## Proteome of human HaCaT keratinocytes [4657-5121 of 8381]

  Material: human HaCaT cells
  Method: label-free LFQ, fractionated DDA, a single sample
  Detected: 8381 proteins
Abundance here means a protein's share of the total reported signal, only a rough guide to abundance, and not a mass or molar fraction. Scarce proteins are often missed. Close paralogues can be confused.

rank	gene	protein_id	abundance (ppm)
4657	FAM20B	O75063	13
4658	RPP25L	Q8N5L8	13
4659	UBR3	Q6ZT12	13
4660	POLE4	Q9NR33	13
4661	CHUK	O15111	13
4662	WBP2	A6NG10	13
4663	NQO2	P16083	13
4664	GMFB	P60983	13
4665	GPALPP1	Q8IXQ4	13
4666	UBE2V2	Q15819	12
4667	CASP6	P55212	12
4668	TRIM11	Q96F44	12
4669	APAF1	O14727	12
4670	CDK16	Q00536	12
4671	RAB34	Q9BZG1	12
4672	PCIF1	Q9H4Z3	12
4673	ACBD5	Q5T8D3	12
4674	ITGB5	P18084	12
4675	LENG1	Q96BZ8	12
4676	MGAT2	Q10469	12
4677	ZC3HAV1L	Q96H79	12
4678	PIP5K1A	Q99755	12
4679	IGLON5	A6NGN9	12
4680	TMEM69	Q5SWH9	12
4681	ATXN3	P54252	12
4682	CLMN	Q96JQ2	12
4683	TGM2	P21980	12
4684	DCAF11	Q8TEB1	12
4685	GPR89B/GPR89A	P0CG08	12
4686	CBLL1	Q75N03	12
4687	ATRIP	Q8WXE1	12
4688	MTM1	Q13496	12
4689	CNTN1	Q12860	12
4690	USP16	Q9Y5T5	12
4691	CLCN7	P51798	12
4692	NDRG2	Q9UN36	12
4693	PMS2	P54278	12
4694	RALBP1	Q15311	12
4695	EPHX2	P34913	12
4696	COIL	P38432	12
4697	BCKDHB	P21953	12
4698	ABRACL	Q9P1F3	12
4699	KIFAP3	Q92845	12
4700	SLC33A1	O00400	12
4701	RBX1	P62877	12
4702	PRRC1	Q96M27	12
4703	B3KQ18	B3KQ18	12
4704	STX18	Q9P2W9	12
4705	MLYCD	O95822	12
4706	MTMR6	Q9Y217	12
4707	NMRAL1	Q9HBL8	12
4708	DLG3	Q92796	12
4709	MAP3K2	Q9Y2U5	12
4710	PSMG4	Q5JS54	12
4711	NUP42	O15504	12
4712	LRCH3	Q96II8	12
4713	EFNB1	P98172	12
4714	RALGAPA2	Q2PPJ7	12
4715	NSMCE2	Q96MF7	12
4716	TBC1D10A	Q9BXI6	12
4717	TNK1	Q13470	12
4718	RPS6KA5	O75582	12
4719	AFTPH	Q6ULP2	12
4720	PEX6	Q13608	12
4721	MSRA	Q9UJ68	12
4722	CHMP1A	Q9HD42	12
4723	UQCC1	Q9NVA1	12
4724	FCHO2	Q0JRZ9	12
4725	GBP1	P32455	12
4726	HSD17B8	Q92506	12
4727	RNF2	Q99496	12
4728	ZNF629	Q9UEG4	12
4729	TOP3B	O95985	12
4730	VTI1A	Q96AJ9	12
4731	INTS5	Q6P9B9	12
4732	SUPT7L	O94864	12
4733	RPL22L1	Q6P5R6	12
4734	DERL2	Q9GZP9	12
4735	DAG1	Q14118	12
4736	CDC42EP4	Q9H3Q1	12
4737	CIAO3	Q9H6Q4	12
4738	UIMC1	Q96RL1	12
4739	TMEM70	Q9BUB7	12
4740	MTMR12	Q9C0I1	12
4741	AURKA	O14965	12
4742	IRAK1	P51617	12
4743	RARS2	Q5T160	12
4744	CD81	P60033	12
4745	ABCC3	O15438	12
4746	NFAT5	O94916	12
4747	PLD2	O14939	12
4748	BRAP	Q7Z569	12
4749	HSCB	Q8IWL3	12
4750	CBX8	Q9HC52	12
4751	CDC26	Q8NHZ8	12
4752	KDELR1	P24390	12
4753	SETD1A	O15047	12
4754	SNX18	Q96RF0	12
4755	TYSND1	Q2T9J0	12
4756	NFU1	Q9UMS0	12
4757	DPM3	Q9P2X0	12
4758	DHX33	Q9H6R0	12
4759	ABR	Q12979	12
4760	DNAJC21	Q5F1R6	12
4761	CPNE2	Q96FN4	12
4762	CYP4F11	Q9HBI6	12
4763	TMEM30A	Q9NV96	12
4764	SCARB2	Q14108	12
4765	MTRR	Q9UBK8	12
4766	SLC35F3	Q8IY50	12
4767	HELZ	P42694	12
4768	TJP3	O95049	12
4769	LYN	Q6NUK7	12
4770	CTNNAL1	Q9UBT7	12
4771	CMC1	Q7Z7K0	12
4772	DHX32	Q7L7V1	12
4773	COA4	Q9NYJ1	12
4774	HEATR5A	Q86XA9	12
4775	B4DS79	B4DS79	12
4776	MKKS	Q9HB66	12
4777	TTC5	Q8N0Z6	12
4778	CDC34	P49427	12
4779	HARS2	P49590	12
4780	VPS8	Q8N3P4	12
4781	KIAA1143	Q96AT1	12
4782	HAUS4	Q9H6D7	12
4783	DSCC1	Q9BVC3	12
4784	IFT172	Q9UG01	12
4785	LRR1	Q96L50	12
4786	PLCH1	Q4KWH8	12
4787	ERI1	Q8IV48	12
4788	RAB4A	P20338	12
4789	CNOT10	Q9H9A5	12
4790	NGRN	Q9NPE2	12
4791	TEX30	Q5JUR7	12
4792	PDE4DIP	Q5VU43	12
4793	IFT81	Q8WYA0	12
4794	ARHGEF37	A1IGU5	12
4795	RC3H2	Q9HBD1	12
4796	APTX	Q7Z2E3	12
4797	PMS1	P54277	12
4798	GPR107	Q5VW38	12
4799	ERCC4	Q92889	12
4800	ATP6	A0A098CL77	12
4801	KCTD5	Q9NXV2	12
4802	SPAG1	A0A024R9D8	12
4803	ERF	P50548	12
4804	TGS1	Q96RS0	12
4805	GIPC2	Q8TF65	12
4806	HDAC3	O15379	12
4807	INTS11	Q5TA45	11
4808	THAP4	Q8WY91	11
4809	POGLUT2	Q6UW63	11
4810	TMA16	Q96EY4	11
4811	HRNR	Q86YZ3	11
4812	IPO13	O94829	11
4813	ZFYVE19	Q96K21	11
4814	MLF2	Q15773	11
4815	FAM169A	Q9Y6X4	11
4816	MRPL33	O75394	11
4817	GRB7	Q14451	11
4818	ODF2	Q5BJF6	11
4819	HIF1AN	Q9NWT6	11
4820	PARP2	Q9UGN5	11
4821	UBE2G1	P62253	11
4822	GPN1	Q9HCN4	11
4823	MTMR1	Q13613	11
4824	LDAF1	I3L288	11
4825	PUS7L	Q9H0K6	11
4826	ZNF579	Q8NAF0	11
4827	CNOT11	Q9UKZ1	11
4828	ZBTB7B	O15156	11
4829	JMJD1C	Q15652	11
4830	ZFX	P17010	11
4831	SPINT1	O43278	11
4832	STXBP1	P61764	11
4833	MACC1	Q6ZN28	11
4834	PBXIP1	Q96AQ6	11
4835	GGA1	Q9UJY5	11
4836	NAA38	Q9BRA0	11
4837	POP7	O75817	11
4838	PUDP	Q08623	11
4839	SYNPO	A7MD96	11
4840	CHRAC1	Q9NRG0	11
4841	DDX60	Q8IY21	11
4842	NKAP	Q8N5F7	11
4843	TMEM209	Q96SK2	11
4844	PFKFB3	Q16875	11
4845	REL	Q04864	11
4846	CLP1	Q92989	11
4847	RPAP2	Q8IXW5	11
4848	CLDN1	O95832	11
4849	EDRF1	Q3B7T1	11
4850	LYSMD2	Q8IV50	11
4851	RSBN1L	Q6PCB5	11
4852	NDUFB6	O95139	11
4853	CORO1A	P31146	11
4854	RAD18	Q9NS91	11
4855	CLN6	Q9NWW5	11
4856	CNNM3	Q8NE01	11
4857	TBC1D2B	Q9UPU7	11
4858	ITSN2	Q9NZM3	11
4859	MITD1	Q8WV92	11
4860	SIRT6	Q8N6T7	11
4861	RBMX2	Q9Y388	11
4862	RGS14	O43566	11
4863	RANGRF	Q9HD47	11
4864	AGO3	Q9H9G7	11
4865	CCDC134	Q9H6E4	11
4866	SLBP	Q14493	11
4867	MYO19	Q96H55	11
4868	CAP2	P40123	11
4869	LRRC8E	Q6NSJ5	11
4870	POMK	Q9H5K3	11
4871	STRIP1	Q5VSL9	11
4872	SYVN1	Q86TM6	11
4873	FNBP1	Q96RU3	11
4874	SLC1A3	P43003	11
4875	USP22	Q9UPT9	11
4876	RDH10	Q8IZV5	11
4877	NSMCE4A	Q9NXX6	11
4878	POLR2D	O15514	11
4879	SMG7	Q92540	11
4880	LSM1	O15116	11
4881	GSK3A	P49840	11
4882	FUT8	Q9BYC5	11
4883	ACO1	P21399	11
4884	DVL3	Q92997	11
4885	APOBEC3C	Q9NRW3	11
4886	TGFB1I1	O43294	11
4887	TMEM41A	Q96HV5	11
4888	SETD7	Q8WTS6	11
4889	CALCOCO2	Q13137	11
4890	SAPCD2	Q86UD0	11
4891	DYRK1A	Q13627	11
4892	SFXN4	Q6P4A7	11
4893	CAMK2D	Q13557	11
4894	MZT2B	Q6NZ67	11
4895	VARS2	Q5ST30	11
4896	NRM	Q8IXM6	11
4897	HIRA	P54198	11
4898	PPP1R3D	O95685	11
4899	KATNB1	Q9BVA0	11
4900	LCN2	P80188	11
4901	KLHL22	Q53GT1	11
4902	SRR	Q9GZT4	11
4903	SLC25A15	Q9Y619	11
4904	ARL6IP6	Q8N6S5	11
4905	GLB1L2	Q8IW92	11
4906	OSBPL10	Q9BXB5	11
4907	VPS13D	Q5THJ4	11
4908	TMEM230	Q96A57	11
4909	ACTR8	Q9H981	11
4910	ASAP1	Q9ULH1	11
4911	ALG11	Q2TAA5	11
4912	OTUD5	Q96G74	11
4913	MED4	Q9NPJ6	11
4914	GCDH	Q92947	11
4915	SH2D3A	Q9BRG2	11
4916	ZNF384	Q8TF68	11
4917	AUH	Q13825	11
4918	MYL9	P24844	11
4919	PIK3R2	O00459	11
4920	ALG9	Q9H6U8	11
4921	MTIF3	Q9H2K0	11
4922	SQLE	Q14534	11
4923	AP4B1	Q9Y6B7	11
4924	BRD7	Q9NPI1	11
4925	RSRC1	Q96IZ7	11
4926	CWC25	Q9NXE8	11
4927	METTL2B	Q6P1Q9	11
4928	HS1BP3	Q53T59	11
4929	EXT2	Q93063	11
4930	ACTG1	P63261	11
4931	FAT1	Q14517	11
4932	NUDT16L1	Q9BRJ7	11
4933	BNIP1	Q12981	11
4934	PANX1	Q96RD7	11
4935	ZC3H7B	Q9UGR2	11
4936	ZNF460	Q14592	11
4937	ALG13	Q9NP73	11
4938	HUS1	O60921	11
4939	CDK5RAP1	Q96SZ6	11
4940	FARP2	O94887	11
4941	DGCR8	Q8WYQ5	11
4942	SLC20A2	Q08357	11
4943	GINS2	Q9Y248	11
4944	SLC6A9	P48067	11
4945	IGSF8	Q969P0	11
4946	ALPG	P10696	11
4947	AP4E1	Q9UPM8	11
4948	INTS10	Q9NVR2	11
4949	PLEKHA1	Q9HB21	11
4950	CIAO2A	Q9H5X1	11
4951	MCRIP1	C9JLW8	11
4952	MCM10	Q7L590	10
4953	DGAT1	O75907	10
4954	TMX4	Q9H1E5	10
4955	IMUP	Q9GZP8	10
4956	BET1	O15155	10
4957	ARHGAP45	Q92619	10
4958	LRCH1	Q9Y2L9	10
4959	ARHGEF4	E7EV07	10
4960	CHST14	Q8NCH0	10
4961	SGPP1	Q9BX95	10
4962	MED28	Q9H204	10
4963	PEF1	Q9UBV8	10
4964	RAPGEF6	Q8TEU7	10
4965	TOR2A	Q5JU69	10
4966	TXN2	Q99757	10
4967	SLC35E1	Q96K37	10
4968	POLR3D	P05423	10
4969	FBXO21	O94952	10
4970	NCOA3	Q9Y6Q9	10
4971	SLC27A1	Q6PCB7	10
4972	CXorf38	Q8TB03	10
4973	GABPB1	Q06547	10
4974	PHKA2	P46019	10
4975	CEBPB	P17676	10
4976	SDCBP	O00560	10
4977	TEAD1	P28347	10
4978	MARVELD2	A0A0G2JQ38	10
4979	CNPY4	Q8N129	10
4980	DPH2	Q9BQC3	10
4981	EEF1AKMT4/EEF1AKMT4-ECE2	P0DPD7	10
4982	WIPI2	Q9Y4P8	10
4983	CYP4F3	Q08477	10
4984	BLTP2	Q14667	10
4985	CHCHD1	Q96BP2	10
4986	RAB23	Q9ULC3	10
4987	HPF1	Q9NWY4	10
4988	EIF4EBP2	Q13542	10
4989	USP25	Q9UHP3	10
4990	YRDC	Q86U90	10
4991	SMARCAL1	Q9NZC9	10
4992	TMEM63A	O94886	10
4993	HSDL1	Q3SXM5	10
4994	FHL3	Q13643	10
4995	DAXX	Q9UER7	10
4996	TSEN2	Q8NCE0	10
4997	CYBC1	Q9BQA9	10
4998	MED13	Q9UHV7	10
4999	CASZ1	Q86V15	10
5000	RUSF1	Q96GQ5	10
5001	ZNF346	Q9UL40	10
5002	TAF9	Q16594	10
5003	CENATAC	Q86UT8	10
5004	SETD2	Q9BYW2	10
5005	EDEM3	Q9BZQ6	10
5006	KLF16	Q9BXK1	10
5007	STAT5A	P42229	10
5008	RRP36	Q96EU6	10
5009	UXT	Q9UBK9	10
5010	DENND4A	Q7Z401	10
5011	CUTA	O60888	10
5012	ARMCX3	Q9UH62	10
5013	ZNF143	P52747	10
5014	UHRF2	Q96PU4	10
5015	ZNF574	Q6ZN55	10
5016	SH3BP5L	Q7L8J4	10
5017	ARHGEF11	O15085	10
5018	B4GALT7	Q9UBV7	10
5019	UBA7	P41226	10
5020	GPX4	P36969	10
5021	PI4KB	Q9UBF8	10
5022	USP40	Q9NVE5	10
5023	URI1	O94763	10
5024	CHAC2	Q8WUX2	10
5025	PTDSS1	P48651	10
5026	BLOC1S3	Q6QNY0	10
5027	B4DRL6	B4DRL6	10
5028	AMACR	Q9UHK6	10
5029	PDCL	Q13371	10
5030	DSC1	Q08554	10
5031	CANT1	Q8WVQ1	10
5032	LETMD1	Q6P1Q0	10
5033	BOLA3	Q53S33	10
5034	RABAC1	Q9UI14	10
5035	DLGAP4	Q9Y2H0	10
5036	TRMT2B	Q96GJ1	10
5037	GMEB2	Q9UKD1	10
5038	MSI2	Q96DH6	10
5039	MRM3	Q9HC36	10
5040	TRIM24	O15164	10
5041	HMGN4	O00479	10
5042	KDF1	Q8NAX2	10
5043	ESS2	Q96DF8	10
5044	KIF13A	Q9H1H9	10
5045	CROT	Q9UKG9	10
5046	ELOVL5	Q9NYP7	9.9
5047	EFNB2	P52799	9.9
5048	GPATCH2	Q9NW75	9.9
5049	TAMM41	Q96BW9	9.9
5050	EMC10	Q5UCC4	9.9
5051	MICAL2	O94851	9.9
5052	KHDC4	Q7Z7F0	9.9
5053	CBLC	Q9ULV8	9.9
5054	KIRREL1	Q96J84	9.9
5055	SHPRH	Q149N8	9.9
5056	SIAE	Q9HAT2	9.9
5057	CBR4	Q8N4T8	9.8
5058	EPHA2	P29317	9.8
5059	TOP3A	Q13472	9.8
5060	CFAP36	Q96G28	9.8
5061	IER3IP1	Q9Y5U9	9.8
5062	TSC22D2	O75157	9.8
5063	BAG1	Q99933	9.8
5064	B4DJM5	B4DJM5	9.8
5065	PTAR1	Q7Z6K3	9.8
5066	ORC1	Q13415	9.8
5067	SMG9	Q9H0W8	9.8
5068	GNE	Q9Y223	9.8
5069	OSBPL7	Q9BZF2	9.8
5070	TUBGCP6	Q96RT7	9.8
5071	hCG_1994888	A0A024R161	9.8
5072	CDK8	P49336	9.8
5073	CC2D1B	H7C1U3	9.8
5074	CARNMT1	Q8N4J0	9.7
5075	NUDT16	Q96DE0	9.7
5076	MBD3	O95983	9.7
5077	PITPNM1	O00562	9.7
5078	C1orf198	Q9H425	9.7
5079	OSBPL1A	Q9BXW6	9.7
5080	NT5DC2	Q9H857	9.7
5081	IRAK4	Q9NWZ3	9.7
5082	PUS3	Q9BZE2	9.7
5083	NCK2	O43639	9.7
5084	SMAD5	Q99717	9.7
5085	LAMTOR2	Q9Y2Q5	9.7
5086	SELENOO	Q9BVL4	9.7
5087	GALNT6	Q8NCL4	9.7
5088	KANK1	Q14678	9.7
5089	CENPE	Q02224	9.6
5090	MPPED2	Q15777	9.6
5091	TAF10	Q12962	9.6
5092	ADAP1	O75689	9.6
5093	KIFC3	Q9BVG8	9.6
5094	PGGT1B	P53609	9.6
5095	NT5DC3	Q86UY8	9.6
5096	ZNF768	Q9H5H4	9.6
5097	ABCB8	Q9NUT2	9.6
5098	ELL	P55199	9.6
5099	GDA	Q9Y2T3	9.6
5100	TVP23B/TVP23C	Q9NYZ1	9.6
5101	MAP1LC3B/MAP1LC3B2	Q9GZQ8	9.6
5102	PEX1	O43933	9.6
5103	RBIS	Q8N0T1	9.5
5104	COX17	Q14061	9.5
5105	DHRS11	Q6UWP2	9.5
5106	TMCC3	Q9ULS5	9.5
5107	GTPBP3	Q969Y2	9.5
5108	PROSER2	Q86WR7	9.5
5109	TSR3	Q9UJK0	9.5
5110	TRMT11	Q7Z4G4	9.5
5111	SPINT2	O43291	9.5
5112	SLC20A1	Q8WUM9	9.5
5113	ELP4	Q96EB1	9.5
5114	SDCCAG8	Q86SQ7	9.5
5115	TMEM40	Q8WWA1	9.5
5116	SLC43A3	Q8NBI5	9.5
5117	ACTR5	Q9H9F9	9.5
5118	LONP2	Q86WA8	9.5
5119	CHMP2A	O43633	9.4
5120	GLTP	Q9NZD2	9.4
5121	TMEM9	Q9P0T7	9.4